Dlc1, Rho GTPase-activating protein 7 in Rattus norvegicus

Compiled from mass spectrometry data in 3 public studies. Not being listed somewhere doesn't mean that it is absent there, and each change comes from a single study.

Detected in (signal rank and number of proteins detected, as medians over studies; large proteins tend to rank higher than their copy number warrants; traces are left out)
  glomerulus; #3600 of 6200 (1 study)
  heart; #4000 of 6700 (1 study)
  cardiomyocytes; #3800 of 5500 (1 study)